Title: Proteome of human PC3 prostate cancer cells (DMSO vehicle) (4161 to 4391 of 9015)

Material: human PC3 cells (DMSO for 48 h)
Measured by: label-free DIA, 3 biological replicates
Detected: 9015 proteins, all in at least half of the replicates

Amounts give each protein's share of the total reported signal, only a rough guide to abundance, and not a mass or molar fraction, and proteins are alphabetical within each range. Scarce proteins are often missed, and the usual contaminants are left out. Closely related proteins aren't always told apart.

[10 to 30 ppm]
gene_name	description
ABCB8	Mitochondrial potassium channel ATP-binding subunit
ACAD8	Isobutyryl-CoA dehydrogenase, mitochondrial
ACP6	Lysophosphatidic acid phosphatase type 6
ACYP1	Acylphosphatase-1
ADPRS	ADP-ribosylhydrolase ARH3
AFG2B	ATPase family gene 2 protein homolog B
AGAP1	Arf-GAP with GTPase, ANK repeat and PH domain-containing protein 1
AGO3	Protein argonaute-3
AJUBA	LIM domain-containing protein ajuba
ALDH3A1	Aldehyde dehydrogenase, dimeric NADP-preferring
ALKBH4	Alpha-ketoglutarate-dependent dioxygenase alkB homolog 4
AMMECR1	Nuclear protein AMMECR1
ANTXR1	Anthrax toxin receptor 1
APBA2	Amyloid-beta A4 precursor protein-binding family A member 2
ARFIP2	Arfaptin-2
ARHGAP24	Rho GTPase-activating protein 24
ARHGAP31	Rho GTPase-activating protein 31
ARHGEF5	Rho guanine nucleotide exchange factor 5
ARIH2	E3 ubiquitin-protein ligase ARIH2
ASRGL1	Isoaspartyl peptidase/L-asparaginase
ATG2B	Autophagy-related protein 2 homolog B
ATG5	Autophagy protein 5
ATP13A3	Polyamine-transporting ATPase 13A3
B4GALT1	Beta-1,4-galactosyltransferase 1
BCL2L12	Bcl-2-like protein 12
BICD2	Protein bicaudal D homolog 2
BNIP2	BCL2/adenovirus E1B 19 kDa protein-interacting protein 2
BRD1	Bromodomain-containing protein 1
BUB1B	Mitotic checkpoint serine/threonine-protein kinase BUB1 beta
CAMSAP3	Calmodulin-regulated spectrin-associated protein 3
CARS2	Probable cysteine--tRNA ligase, mitochondrial
CASK	Peripheral plasma membrane protein CASK
CBLB	E3 ubiquitin-protein ligase CBL-B
CBX4	E3 SUMO-protein ligase CBX4
CCM2	Cerebral cavernous malformations 2 protein
CD276	CD276 antigen
CDC20	Cell division cycle protein 20 homolog
CDK7	Cyclin-dependent kinase 7
CENPL	Centromere protein L
CFAP36	Cilia- and flagella-associated protein 36
CHD8	Chromodomain-helicase-DNA-binding protein 8
CMIP	C-Maf-inducing protein
CNTNAP1	Contactin-associated protein 1
COA6	Cytochrome c oxidase assembly factor 6 homolog
COL4A2	Collagen alpha-2(IV) chain
COMMD9	COMM domain-containing protein 9
CRIPT	Cysteine-rich PDZ-binding protein
CTNNAL1	Alpha-catulin
CTR9	RNA polymerase-associated protein CTR9 homolog
D2HGDH	D-2-hydroxyglutarate dehydrogenase, mitochondrial
DDB2	DNA damage-binding protein 2
DENND6A	Protein DENND6A
DHRS11	Dehydrogenase/reductase SDR family member 11
DHX33	ATP-dependent RNA helicase DHX33
DICER1	Endoribonuclease Dicer
DKK1	Dickkopf-related protein 1
DNAJC17	DnaJ homolog subfamily C member 17
DNAJC25	DnaJ homolog subfamily C member 25
DOP1B	Protein DOP1B
DTX3L	E3 ubiquitin-protein ligase DTX3L
EDEM3	ER degradation-enhancing alpha-mannosidase-like protein 3
EXOSC5	Exosome complex component RRP46
EXT1	Exostosin-1
EZH2	Histone-lysine N-methyltransferase EZH2
FBXO3	F-box only protein 3
FBXO30	F-box only protein 30
FBXW11	F-box/WD repeat-containing protein 11
FNBP4	Formin-binding protein 4
FPGT	Fucose-1-phosphate guanylyltransferase
FUCA2	Plasma alpha-L-fucosidase
GADD45GIP1	Large ribosomal subunit protein mL64
GALNT1	Polypeptide N-acetylgalactosaminyltransferase 1
GGA1	ADP-ribosylation factor-binding protein GGA1
GPAT3	Glycerol-3-phosphate acyltransferase 3
GPR107	Protein GPR107
GPR89A/GPR89B	Golgi pH regulator A
GTF2H1	General transcription factor IIH subunit 1
GULP1	PTB domain-containing engulfment adapter protein 1
HAUS2	HAUS augmin-like complex subunit 2
HEATR5B	HEAT repeat-containing protein 5B
HMG20A	High mobility group protein 20A
HMGN5	High mobility group nucleosome-binding domain-containing protein 5
HPS3	BLOC-2 complex member HPS3
HSPG2	Basement membrane-specific heparan sulfate proteoglycan core protein
HUS1	Checkpoint protein HUS1
ISCA1	Iron-sulfur cluster assembly 1 homolog, mitochondrial
ITSN1	Intersectin-1
KANK2	KN motif and ankyrin repeat domain-containing protein 2
KDM2B	Lysine-specific demethylase 2B
KIF3A	Kinesin-like protein KIF3A
KLHL9	Kelch-like protein 9
L1RE1	LINE-1 retrotransposable element ORF1 protein
L3MBTL3	Lethal(3)malignant brain tumor-like protein 3
LAMB3	Laminin subunit beta-3
LUZP1	Leucine zipper protein 1
LYSMD2	LysM and putative peptidoglycan-binding domain-containing protein 2
LZIC	Protein LZIC
M6PR	Cation-dependent mannose-6-phosphate receptor
MAGED4	Melanoma-associated antigen D4
MED15	Mediator of RNA polymerase II transcription subunit 15
MEF2D	Myocyte-specific enhancer factor 2D
MFAP1	Microfibrillar-associated protein 1
MFSD3	Major facilitator superfamily domain-containing protein 3
MICAL3	[F-actin]-monooxygenase MICAL3
MIEN1	Migration and invasion enhancer 1
MKLN1	Muskelin
MPP1	55 kDa erythrocyte membrane protein
MPP7	MAGUK p55 subfamily member 7
MRC2	C-type mannose receptor 2
MRPL35	Large ribosomal subunit protein bL35m
MTM1	Myotubularin
MTMR6	Phosphatidylinositol-3,5-bisphosphate 3-phosphatase MTMR6
NCBP3	Nuclear cap-binding protein subunit 3
NDOR1	NADPH-dependent diflavin oxidoreductase 1
NDUFB5	NADH dehydrogenase [ubiquinone] 1 beta subcomplex subunit 5, mitochondrial
NEDD1	Protein NEDD1
NEK7	Serine/threonine-protein kinase Nek7
NELFA	Negative elongation factor A
NGLY1	Peptide-N(4)-(N-acetyl-beta-glucosaminyl)asparagine amidase
NMNAT1	Nicotinamide/nicotinic acid mononucleotide adenylyltransferase 1
NOM1	Nucleolar MIF4G domain-containing protein 1
NPEPL1	Probable aminopeptidase NPEPL1
NRBF2	Nuclear receptor-binding factor 2
NRGN	Neurogranin
NSL1	Kinetochore-associated protein NSL1 homolog
NUDT16	U8 snoRNA-decapping enzyme
NUDT9	ADP-ribose pyrophosphatase, mitochondrial
NUFIP2	FMR1-interacting protein NUFIP2
ORC1	Origin recognition complex subunit 1
PARP14	Protein mono-ADP-ribosyltransferase PARP14
PCDHA4	Protocadherin alpha-4
PCLAF	PCNA-associated factor
PCMTD2	Protein-L-isoaspartate O-methyltransferase domain-containing protein 2
PCYT2	Ethanolamine-phosphate cytidylyltransferase
PDCL	Phosducin-like protein
PHF14	PHD finger protein 14
PI4KB	Phosphatidylinositol 4-kinase beta
PLRG1	Pleiotropic regulator 1
PMS1	PMS1 protein homolog 1
PMS2	Mismatch repair endonuclease PMS2
POLG2	DNA polymerase subunit gamma-2
POLR1H	DNA-directed RNA polymerase I subunit RPA12
POLR2I	DNA-directed RNA polymerase II subunit RPB9
POLR3E	DNA-directed RNA polymerase III subunit RPC5
PPFIA1	Liprin-alpha-1
PRKAB2	5'-AMP-activated protein kinase subunit beta-2
PRKCH	Protein kinase C eta type
PRPF39	Pre-mRNA-processing factor 39
PTPN9	Tyrosine-protein phosphatase non-receptor type 9
PTPRA	Receptor-type tyrosine-protein phosphatase alpha
RAB34	Ras-related protein Rab-34
RABGEF1	Rab5 GDP/GTP exchange factor
RAPH1	Ras-associated and pleckstrin homology domains-containing protein 1
RELN	Reelin
RHBDD2	Rhomboid domain-containing protein 2
RNF214	RING finger protein 214
RNF40	E3 ubiquitin-protein ligase BRE1B
RPP14	Ribonuclease P protein subunit p14
RPTOR	Regulatory-associated protein of mTOR
RSBN1L	Lysine-specific demethylase RSBN1L
RUSF1	RUS family member 1
S100A13	Protein S100-A13
SERINC1	Serine incorporator 1
SETD7	Histone-lysine N-methyltransferase SETD7
SH3BP4	SH3 domain-binding protein 4
SH3D19	SH3 domain-containing protein 19
SIPA1L3	Signal-induced proliferation-associated 1-like protein 3
SIRPA	Tyrosine-protein phosphatase non-receptor type substrate 1
SIRT1	NAD-dependent protein deacetylase sirtuin-1
SIRT5	NAD-dependent protein deacylase sirtuin-5, mitochondrial
SLC1A4	Neutral amino acid transporter A
SLC25A17	Peroxisomal membrane protein PMP34
SLC2A6	Solute carrier family 2, facilitated glucose transporter member 6
SLC30A1	Proton-coupled zinc antiporter SLC30A1
SLC30A7	Zinc transporter 7
SLC38A2	Sodium-coupled neutral amino acid symporter 2
SMIM20	Small integral membrane protein 20
SNX11	Sorting nexin-11
SOAT1	Sterol O-acyltransferase 1
SPOUT1	28S rRNA (uridine-N(3))-methyltransferase
SPRED1	Sprouty-related, EVH1 domain-containing protein 1
SPTBN2	Spectrin beta chain, non-erythrocytic 2
SPTLC2	Serine palmitoyltransferase 2
STRN4	Striatin-4
STX10	Syntaxin-10
STX4	Syntaxin-4
TACC1	Transforming acidic coiled-coil-containing protein 1
TAF6L	TAF6-like RNA polymerase II p300/CBP-associated factor-associated factor 65 kDa subunit 6L
TAP1	Antigen peptide transporter 1
TBC1D13	TBC1 domain family member 13
TBK1	Serine/threonine-protein kinase TBK1
TBPL1	TATA box-binding protein-like 1
TIMM29	Mitochondrial import inner membrane translocase subunit Tim29
TIMP2	Metalloproteinase inhibitor 2
TLK2	Serine/threonine-protein kinase tousled-like 2
TMED4	Transmembrane emp24 domain-containing protein 4
TMEM123	Porimin
TMEM126B	Complex I assembly factor TMEM126B, mitochondrial
TOM1L1	TOM1-like protein 1
TOM1L2	TOM1-like protein 2
TRAM1	Translocating chain-associated membrane protein 1
TRAPPC1	Trafficking protein particle complex subunit 1
TRAPPC10	Trafficking protein particle complex subunit 10
TRIAP1	TP53-regulated inhibitor of apoptosis 1
TRMT11	tRNA (guanine(10)-N(2))-methyltransferase TRMT11
TRPT1	tRNA 2'-phosphotransferase 1
TSSC4	U5 small nuclear ribonucleoprotein TSSC4
TTL	Tubulin--tyrosine ligase
TTYH3	Protein tweety homolog 3
TUBGCP3	Gamma-tubulin complex component 3
TXNL4A	Thioredoxin-like protein 4A
TYMP	Thymidine phosphorylase
TYW5	tRNA wybutosine-synthesizing protein 5
UBA5	Ubiquitin-like modifier-activating enzyme 5
UBE2T	Ubiquitin-conjugating enzyme E2 T
UQCC3	Ubiquinol-cytochrome-c reductase complex assembly factor 3
URGCP	Up-regulator of cell proliferation
USF2	Upstream stimulatory factor 2
USP22	Ubiquitin carboxyl-terminal hydrolase 22
USP34	Ubiquitin carboxyl-terminal hydrolase 34
VPS28	Vacuolar protein sorting-associated protein 28 homolog
VPS37C	Vacuolar protein sorting-associated protein 37C
WDR26	WD repeat-containing protein 26
WDR47	WD repeat-containing protein 47
WDR82	WD repeat-containing protein 82
XPO6	Exportin-6
ZCCHC4	rRNA N(6)-adenosine-methyltransferase ZCCHC4
ZNF318	Zinc finger protein 318
ZNF579	Zinc finger protein 579
ZNF593	Zinc finger protein 593
ZNHIT3	Zinc finger HIT domain-containing protein 3